# SPAC57A7.12 (Heat shock protein 70 homolog C57A7.12) in Schizosaccharomyces pombe

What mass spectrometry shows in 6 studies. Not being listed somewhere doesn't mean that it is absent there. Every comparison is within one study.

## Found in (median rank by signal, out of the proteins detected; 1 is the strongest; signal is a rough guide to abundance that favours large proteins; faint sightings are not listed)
* cultured cells; rank 240 of 1800 (4 studies, 51 to 270)

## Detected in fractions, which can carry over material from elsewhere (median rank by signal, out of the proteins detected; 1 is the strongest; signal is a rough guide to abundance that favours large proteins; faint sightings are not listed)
* cultured cells, culture medium; rank 140 of 2800 (1 study)

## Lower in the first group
* phosphate-free medium for 4 h vs before starvation [Schizosaccharomyces pombe whole-cell lysates]: 1.4-fold
* phosphate-free medium for 8 h vs before starvation [Schizosaccharomyces pombe whole-cell lysates]: 1.6-fold
* phosphate-free medium for 12 h vs before starvation [Schizosaccharomyces pombe whole-cell lysates]: 1.6-fold
* phosphate-free medium for 24 h vs before starvation [Schizosaccharomyces pombe whole-cell lysates]: 1.8-fold
* phosphate starvation for 12 h vs phosphate-replete medium [culture medium of Schizosaccharomyces pombe cells grown in defined synthetic medium for 12 h]: 1.6-fold (n=3)